Title: Equus caballus NIF3L1, NIF3-like protein 1

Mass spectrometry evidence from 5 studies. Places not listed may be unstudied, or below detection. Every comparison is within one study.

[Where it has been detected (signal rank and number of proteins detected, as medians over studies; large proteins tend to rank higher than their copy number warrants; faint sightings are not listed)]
• left atrium | no. 1100 of 3800 (2 studies, 900 to 1300)
• right atrium | no. 1100 of 3900 (2 studies, 840 to 1400)
• right ventricle | no. 1300 of 4600 (1 study)
• left ventricle | no. 1200 of 3600 (2 studies, 750 to 1600)
• common digital extensor tendon | no. 1800 of 3800 (1 study)
• superficial digital flexor tendon | no. 1900 of 4600 (1 study)
• myofibroblasts | no. 1600 of 3200 (1 study)
• deep digital flexor tendon | no. 2100 of 3900 (1 study)
• articular cartilage | no. 1900 of 3000 (1 study)